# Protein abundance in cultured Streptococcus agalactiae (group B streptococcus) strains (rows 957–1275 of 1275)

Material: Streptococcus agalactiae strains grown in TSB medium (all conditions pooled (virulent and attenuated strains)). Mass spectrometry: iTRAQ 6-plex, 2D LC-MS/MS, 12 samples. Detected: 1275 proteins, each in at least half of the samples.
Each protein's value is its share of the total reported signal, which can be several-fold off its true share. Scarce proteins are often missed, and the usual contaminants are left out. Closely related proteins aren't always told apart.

Id	Description	Amount (ppm)	Seen in
WP_000594205.1	DUF4649 domain-containing protein	150	12/12
WP_001871057.1	XRE family transcriptional regulator	150	12/12
WP_000635015.1	holo-ACP synthase	140	12/12
WP_001873490.1	phosphopantothenate--cysteine ligase	140	12/12
WP_000869908.1	glycerate kinase	140	12/12
WP_000101528.1	primosomal protein N'	140	12/12
WP_000749954.1	hypothetical protein	140	12/12
WP_001254339.1	N-acetylmuramoyl-L-alanine amidase	140	12/12
WP_001232461.1	DhaKLM operon coactivator DhaQ	140	12/12
WP_001263855.1	glycosyl transferase family 8	140	12/12
WP_001125236.1	D-alanyl-D-alanine carboxypeptidase	140	12/12
WP_000723059.1	asparaginase	140	12/12
WP_017771022.1	glycine/betaine ABC transporter ATP-binding protein	140	12/12
WP_000754611.1	ribonuclease P protein component	140	12/12
WP_000238456.1	SsrA-binding protein	140	12/12
WP_000774758.1	replication-associated recombination protein A	140	12/12
truA	tRNA pseudouridine synthase A	140	12/12
WP_001182531.1	5-(carboxyamino)imidazole ribonucleotide mutase	140	12/12
WP_000795716.1	phosphate ABC transporter permease subunit PstC	140	12/12
WP_000682955.1	uracil-DNA glycosylase	140	12/12
WP_000163020.1	DNA/RNA non-specific endonuclease	130	12/12
WP_000415515.1	branched-chain amino acid ABC transporter substrate-binding protein	130	12/12
WP_000560292.1	DNA polymerase III subunit delta	130	12/12
WP_000245083.1	phosphonate ABC transporter ATP-binding protein	130	12/12
WP_001106189.1	hydrolase	130	12/12
WP_000914664.1	coproporphyrinogen III oxidase	130	12/12
WP_001224500.1	DUF1027 domain-containing protein	130	12/12
WP_000458613.1	bifunctional DnaQ family exonuclease/ATP-dependent helicase	130	12/12
WP_000764120.1	DUF1934 domain-containing protein	130	6/12
WP_000949176.1	endonuclease III	130	12/12
WP_000687016.1	FtsW/RodA/SpoVE family cell cycle protein	130	12/12
WP_001086200.1	MFS transporter	130	12/12
WP_000180568.1	cell division protein FtsL	130	12/12
WP_001086864.1	shikimate dehydrogenase	130	12/12
WP_000158740.1	cysteine hydrolase	130	12/12
WP_000251790.1	serine hydrolase	130	12/12
WP_000586872.1	N-acetyltransferase	130	12/12
WP_000240710.1	6-phospho-beta-glucosidase	130	12/12
WP_000191476.1	aquaporin family protein	130	12/12
WP_001108147.1	YigZ family protein	130	12/12
WP_000974899.1	haloacid dehalogenase	130	12/12
WP_000611493.1	acyl carrier protein	130	12/12
WP_000036987.1	ABC transporter permease	130	12/12
WP_000824615.1	amidase	130	12/12
WP_000625606.1	oxidoreductase	130	12/12
WP_001866320.1	16S rRNA (cytidine(1402)-2'-O)-methyltransferase	130	12/12
WP_001232073.1	YozE family protein	130	12/12
WP_000032676.1	PTS sugar transporter subunit IIC	130	12/12
WP_001261516.1	ClbS/DfsB family four-helix bundle protein	130	12/12
WP_001043210.1	hypothetical protein	120	12/12
WP_000571938.1	transcriptional regulator	120	6/12
WP_000285373.1	DUF1033 domain-containing protein	120	12/12
WP_001016473.1	aspartate carbamoyltransferase	120	12/12
WP_000161892.1	phosphopantetheine adenylyltransferase	120	12/12
deoB1	Phosphopentomutase 1	120	12/12
WP_000073528.1	DUF2974 domain-containing protein	120	12/12
WP_001159688.1	hypothetical protein	120	12/12
WP_000022471.1	multidrug ABC transporter permease/ATP-binding protein	120	12/12
WP_000350763.1	aquaporin family protein	120	12/12
WP_001031100.1	hypothetical protein	120	12/12
WP_000171309.1	ABC transporter ATP-binding protein	120	12/12
WP_000149447.1	beta-hexosamidase	120	12/12
WP_001178655.1	membrane protein	120	12/12
WP_001241816.1	hypothetical protein	120	12/12
WP_000826107.1	carbamoyl-phosphate synthase small chain	120	12/12
WP_000590687.1	DNA-binding response regulator	120	12/12
WP_001065560.1	hypothetical protein	120	12/12
WP_001169006.1	nucleoside deaminase	120	12/12
WP_000416073.1	MFS transporter	120	12/12
WP_000659719.1	mevalonate kinase	120	12/12
purM	Phosphoribosylformylglycinamidine cyclo-ligase	120	12/12
WP_000251907.1	Cof-type HAD-IIB family hydrolase	120	12/12
WP_000076709.1	CsbD family protein	120	12/12
rnhB	Ribonuclease HII	120	12/12
WP_000104359.1	LacI family transcriptional regulator	120	12/12
WP_000032101.1	hypothetical protein	110	12/12
WP_000665410.1	peptide-methionine (R)-S-oxide reductase	110	12/12
WP_000377090.1	transcriptional repressor	110	12/12
WP_001125582.1	GntR family transcriptional regulator	110	12/12
WP_000966719.1	beta-glucuronidase	110	6/12
WP_000478529.1	cytochrome o ubiquinol oxidase	110	12/12
WP_000734168.1	sensor histidine kinase	110	6/12
lacC	Tagatose-6-phosphate kinase	110	12/12
WP_001188249.1	16S rRNA (uracil(1498)-N(3))-methyltransferase	110	12/12
WP_000468964.1	class I SAM-dependent methyltransferase	110	12/12
WP_000760496.1	hypothetical protein	110	12/12
WP_000190194.1	hypothetical protein	110	12/12
WP_000160925.1	thiamine diphosphokinase	110	12/12
WP_000175189.1	aminoacyltransferase	110	12/12
WP_000021296.1	hypothetical protein	110	12/12
WP_000104398.1	accessory Sec system protein Asp3	110	12/12
WP_001873433.1	dephospho-CoA kinase	110	12/12
WP_000061734.1	ABC transporter ATP-binding protein	110	6/12
WP_000565383.1	tyrosine-protein phosphatase CpsB	100	12/12
WP_000280308.1	DNA-binding protein	100	12/12
WP_000129272.1	hypothetical protein	100	12/12
WP_000404307.1	epimerase	100	6/12
WP_000141918.1	DUF2829 domain-containing protein	100	12/12
WP_000590609.1	peroxide stress protein YaaA	100	12/12
WP_001192437.1	class 1b ribonucleoside-diphosphate reductase subunit beta	100	6/12
WP_000359358.1	energy-coupling factor transporter transmembrane protein EcfT	100	12/12
aroB	3-dehydroquinate synthase	100	12/12
WP_000416817.1	DUF2974 domain-containing protein	100	12/12
ldhD	D-lactate dehydrogenase	100	6/12
WP_001231504.1	N-acetylmuramoyl-L-alanine amidase	98	12/12
WP_000923535.1	ABC transporter ATP-binding protein	98	12/12
WP_000796050.1	hypothetical protein	98	6/12
WP_000926389.1	DUF4176 domain-containing protein	98	12/12
WP_000647649.1	ABC transporter ATP-binding protein	97	12/12
WP_001231795.1	L,D-transpeptidase	96	6/12
WP_001016380.1	Crp/Fnr family transcriptional regulator	96	12/12
WP_000609732.1	prolipoprotein diacylglyceryl transferase	95	12/12
secA2	Protein translocase subunit SecA 2	94	12/12
WP_001042263.1	phosphoribosylformylglycinamidine synthase	94	6/12
WP_000286789.1	thiol reductase thioredoxin	94	12/12
WP_000037681.1	YitT family protein	94	12/12
WP_000505724.1	3-deoxy-7-phosphoheptulonate synthase	93	12/12
WP_070001305.1	HD domain-containing protein	93	12/12
WP_001290370.1	hypothetical protein	92	12/12
WP_001865557.1	aminoacyltransferase	92	12/12
WP_001051336.1	DUF3013 domain-containing protein	91	6/12
WP_000767937.1	VOC family protein	91	12/12
WP_001238600.1	DNA-binding response regulator	89	12/12
WP_000875979.1	glycosyl transferase family 2	89	6/12
WP_000851085.1	ABC transporter ATP-binding protein	88	12/12
WP_000181757.1	energy-coupling factor transporter ATPase	87	12/12
kup	Probable potassium transport system protein Kup	87	12/12
WP_000801001.1	alpha/beta hydrolase	87	12/12
WP_000065321.1	DUF2974 domain-containing protein	87	6/12
WP_001134214.1	L-ascorbate 6-phosphate lactonase	87	12/12
WP_000215675.1	glycoside hydrolase family 1 protein	86	6/12
WP_000768440.1	YihY/virulence factor BrkB family protein	86	12/12
WP_079254339.1	accessory Sec system protein Asp2	86	12/12
dltS	Sensor protein DltS	86	12/12
WP_001932615.1	hypothetical protein	86	12/12
WP_000120355.1	ABC transporter ATP-binding protein	85	12/12
WP_000462143.1	LacI family transcriptional regulator	85	12/12
WP_000699093.1	DNA-binding response regulator	84	6/12
WP_001196763.1	glycosyltransferase	83	6/12
WP_000065857.1	ribokinase	82	12/12
WP_000611499.1	amino acid ABC transporter permease	81	12/12
WP_000170241.1	3-oxoacyl-ACP reductase	81	12/12
WP_000806954.1	DUF2140 domain-containing protein	81	6/12
WP_000574037.1	ABC transporter permease	81	12/12
WP_000010477.1	RluA family pseudouridine synthase	80	12/12
WP_000628848.1	Crp/Fnr family transcriptional regulator	80	12/12
WP_000586898.1	N-acetyltransferase	79	6/12
WP_000638639.1	DNA-binding response regulator	79	12/12
WP_000736935.1	haloacid dehalogenase	79	6/12
WP_000578442.1	multidrug MFS transporter	79	12/12
WP_000431168.1	MarR family transcriptional regulator	78	6/12
WP_001049711.1	DUF2142 domain-containing protein	78	12/12
WP_000806807.1	DNA mismatch repair protein MutT	77	12/12
WP_001873526.1	thiamine phosphate synthase, partial	76	12/12
WP_000335411.1	HAD family phosphatase	76	6/12
WP_000861303.1	SDR family oxidoreductase	76	12/12
WP_000687001.1	hypothetical protein	75	12/12
WP_001019793.1	tRNA (cytidine(34)-2'-O)-methyltransferase	75	12/12
WP_000925634.1	type 1 glutamine amidotransferase	75	12/12
WP_000080009.1	polysaccharide biosynthesis protein	74	6/12
WP_000358401.1	dihydrofolate reductase	73	12/12
WP_000777263.1	YqeG family HAD IIIA-type phosphatase	72	12/12
WP_000546859.1	aminodeoxychorismate synthase, component I	72	12/12
WP_000817930.1	tyrosine recombinase XerS	71	6/12
WP_000719060.1	NrdH-redoxin	71	12/12
WP_000567432.1	hypothetical protein	70	12/12
WP_000237802.1	TetR/AcrR family transcriptional regulator	70	12/12
WP_001933209.1	N-acetyltransferase	70	12/12
WP_000197816.1	L-xylulose 5-phosphate 3-epimerase	69	12/12
WP_001180636.1	hypothetical protein	69	6/12
WP_000221690.1	segregation/condensation protein B	68	12/12
WP_000393089.1	sodium:proton antiporter	68	6/12
WP_001125402.1	class Ib ribonucleoside-diphosphate reductase assembly flavoprotein NrdI	66	12/12
WP_000791272.1	DUF4651 domain-containing protein	66	12/12
WP_001162136.1	flavodoxin	66	12/12
WP_000571059.1	N5,N10-methylene tetrahydromethanopterin reductase	65	6/12
WP_000355472.1	hypothetical protein	65	12/12
WP_000873297.1	transaldolase	65	12/12
WP_000612512.1	DUF3862 domain-containing protein	64	12/12
WP_000895678.1	transcriptional regulator	64	12/12
WP_000621142.1	N-acetyltransferase	64	12/12
WP_000613595.1	D-alanyl-lipoteichoic acid biosynthesis protein DltB	63	6/12
WP_000166859.1	3-keto-L-gulonate-6-phosphate decarboxylase	63	6/12
WP_001114602.1	formamidopyrimidine-DNA glycosylase	62	12/12
WP_000656582.1	VIT family protein	62	12/12
WP_000174552.1	prenyltransferase	62	6/12
WP_000194376.1	class 1b ribonucleoside-diphosphate reductase subunit alpha	62	6/12
WP_001203682.1	transcriptional regulator NrdR	62	12/12
WP_000930334.1	sensor protein LytS	61	12/12
WP_001264422.1	DNA-binding response regulator	61	12/12
WP_000085642.1	acyl carrier protein	61	6/12
WP_000523688.1	phage portal protein	60	6/12
WP_000414938.1	hypothetical protein	60	6/12
WP_000771258.1	polysaccharide biosynthesis protein	59	6/12
WP_000048058.1	30S ribosomal protein S21	59	6/12
pyrF	Orotidine 5'-phosphate decarboxylase	59	6/12
WP_000458428.1	PTS galactose transporter subunit IIA	59	12/12
WP_000716636.1	hypothetical protein	58	6/12
WP_000730416.1	sensor histidine kinase	58	12/12
WP_000790654.1	PDZ domain-containing protein	58	6/12
WP_001873559.1	DUF2800 domain-containing protein	57	6/12
recF	DNA replication and repair protein RecF	57	6/12
WP_001289497.1	MBL fold metallo-hydrolase	56	12/12
WP_001865878.1	PTS cellobiose transporter subunit IIC	56	6/12
WP_000848922.1	glycosyltransferase family 2 protein	56	12/12
WP_000959502.1	rRNA (guanine-N1)-methyltransferase	56	12/12
WP_000267578.1	A/G-specific adenine glycosylase	56	6/12
WP_000161343.1	DNA-binding response regulator	56	12/12
WP_000038820.1	transcriptional regulator	55	12/12
WP_000402898.1	PTS lactose/cellobiose transporter subunit IIA	55	6/12
recO	DNA repair protein RecO	55	12/12
WP_000998391.1	hypothetical protein	54	12/12
WP_000140984.1	ABC transporter ATP-binding protein	54	12/12
WP_001140392.1	type II toxin-antitoxin system RelB/DinJ family antitoxin	53	6/12
WP_001115859.1	MBL fold metallo-hydrolase	53	12/12
WP_001865515.1	N-acetyltransferase	52	6/12
WP_001043084.1	cell wall surface anchor protein	52	6/12
WP_000364565.1	DNA polymerase III subunit delta'	49	6/12
WP_075316640.1	hypothetical protein	49	6/12
WP_000164273.1	fructokinase	49	12/12
WP_000469149.1	BioY family transporter	48	6/12
WP_001129979.1	L-ribulose-5-phosphate 4-epimerase	48	12/12
WP_000018435.1	class I SAM-dependent methyltransferase	48	6/12
WP_001266024.1	tRNA (guanosine(46)-N7)-methyltransferase TrmB	48	6/12
WP_000037656.1	amino acid ABC transporter substrate-binding protein	47	12/12
WP_001035227.1	lipase	46	6/12
WP_000392202.1	CHAP domain-containing protein	46	6/12
WP_000091521.1	8-oxo-dGTP diphosphatase	46	6/12
WP_000647216.1	transcription repressor NadR	46	6/12
WP_000218985.1	nucleotidyltransferase	45	6/12
WP_000180537.1	glycyl-radical enzyme activating protein	45	6/12
WP_000186296.1	peptidase	44	6/12
WP_001865283.1	glycosyl transferase	44	12/12
WP_000795065.1	PTS glucose transporter subunit IIABC	43	12/12
WP_000823120.1	PTS mannose transporter subunit IIA	42	12/12
WP_000286068.1	DNA-binding response regulator	42	6/12
WP_000768926.1	ATP-dependent helicase	42	6/12
WP_000539954.1	serine O-acetyltransferase	42	12/12
WP_000156042.1	CopY/TcrY family copper transport repressor	41	12/12
WP_000590706.1	type II-A CRISPR-associated protein Csn2	41	6/12
WP_000470462.1	peptide ABC transporter ATP-binding protein	40	6/12
pyrE	Orotate phosphoribosyltransferase	40	6/12
WP_000716327.1	phosphate-binding protein	40	6/12
WP_001195835.1	PTS glucose transporter subunit IIC	39	12/12
WP_000078400.1	N-acetyltransferase	39	6/12
WP_000596036.1	SAM-dependent methyltransferase	38	6/12
WP_000285047.1	MATE family efflux transporter	37	6/12
WP_000671265.1	PaaI family thioesterase	37	6/12
WP_000686759.1	hypothetical protein	37	6/12
WP_000162433.1	rhodanese-like domain-containing protein	37	12/12
WP_000660666.1	carboxymuconolactone decarboxylase family protein	37	6/12
purC	Phosphoribosylaminoimidazole-succinocarboxamide synthase	37	12/12
WP_000241475.1	PTS ascorbate transporter subunit IIB	37	6/12
WP_000791349.1	sensor histidine kinase	36	12/12
WP_000747785.1	TIGR01212 family radical SAM protein	36	6/12
WP_000654092.1	N-acetylneuraminate lyase	36	6/12
WP_000042845.1	septum formation initiation protein	35	6/12
WP_001015729.1	AraC family transcriptional regulator	34	6/12
WP_000903269.1	hypothetical protein	34	6/12
WP_000604060.1	DUF1803 domain-containing protein	34	6/12
WP_000227144.1	DUF1003 domain-containing protein	33	12/12
WP_001166200.1	N-acetyltransferase	33	6/12
WP_001033939.1	alpha/beta hydrolase	32	6/12
WP_000661406.1	XRE family transcriptional regulator	32	6/12
WP_000900242.1	XRE family transcriptional regulator	32	6/12
WP_000567582.1	hypothetical protein	31	6/12
WP_000211620.1	lactate dehydrogenase	30	6/12
WP_000919803.1	VanZ family protein	30	6/12
WP_001091721.1	hypothetical protein	30	12/12
WP_001234927.1	rRNA pseudouridine synthase	29	6/12
WP_000731526.1	DUF1310 domain-containing protein	29	6/12
argG	Argininosuccinate synthase	28	6/12
WP_000023471.1	carbohydrate ABC transporter substrate-binding protein	28	6/12
WP_000827865.1	PadR family transcriptional regulator	28	12/12
WP_000591738.1	glycosyltransferase family 2 protein	28	6/12
WP_000755573.1	ABC transporter ATP-binding protein	27	6/12
WP_000620981.1	sensor histidine kinase	27	12/12
WP_000138567.1	alpha/beta hydrolase	27	12/12
WP_000120401.1	amino acid ABC transporter permease	27	6/12
WP_000817341.1	DNA-3-methyladenine glycosylase I	26	12/12
WP_000644459.1	ABC transporter ATP-binding protein	26	6/12
WP_001288731.1	hypothetical protein	26	6/12
WP_000953628.1	patatin family protein	26	12/12
WP_000141654.1	XRE family transcriptional regulator	25	6/12
WP_000350697.1	Crp/Fnr family transcriptional regulator	24	6/12
SAG0230	ESAT-6-like protein SAG0230	24	12/12
WP_000929489.1	type II CRISPR-associated endonuclease Cas1	24	6/12
WP_000041407.1	hypothetical protein	24	6/12
WP_000173642.1	amino acid ABC transporter permease	24	6/12
WP_000852726.1	hypothetical protein	24	6/12
WP_000159986.1	hypothetical protein	23	6/12
WP_000349560.1	DUF4037 domain-containing protein	22	6/12
WP_001037600.1	class I SAM-dependent rRNA methyltransferase	22	6/12
WP_001259483.1	Zn-dependent protease	22	6/12
WP_000280435.1	LysR family transcriptional regulator	21	6/12
WP_000204281.1	dihydroxyacetone kinase transcriptional activator DhaS	21	6/12
WP_001079797.1	hypothetical protein	20	6/12
WP_001160920.1	hypothetical protein	20	6/12
WP_000953593.1	ABC transporter ATP-binding protein	20	6/12
WP_000795050.1	glycosyl transferase family 8	19	6/12
WP_000351869.1	segregation/condensation protein A	19	6/12
WP_000415346.1	glycosyltransferase family 2 protein	19	6/12
WP_000998734.1	threonylcarbamoyl-AMP synthase	18	6/12
WP_001868168.1	glycosyltransferase family 2 protein	18	6/12
WP_000997618.1	hypothetical protein	17	6/12
WP_000905646.1	DNA polymerase I	17	6/12
WP_000625903.1	hypothetical protein	16	6/12
WP_001168922.1	DUF1211 domain-containing protein	15	6/12
WP_000944235.1	PTS lactose transporter subunit IIB	15	6/12
WP_000594368.1	ABC transporter permease	14	6/12
WP_001127193.1	shikimate kinase	14	6/12
WP_000355953.1	N-acetyltransferase	13	6/12
WP_000057250.1	virulence factor EsxA	13	12/12
WP_000526288.1	MarR family transcriptional regulator	13	6/12
WP_000257073.1	class I SAM-dependent methyltransferase	11	6/12
WP_000228183.1	transcription antiterminator BglG	11	6/12
WP_000064639.1	fructose-bisphosphatase class III	10	6/12
WP_000631145.1	mechanosensitive ion channel family protein	7.4	6/12
WP_000584678.1	transcription antiterminator	6.8	6/12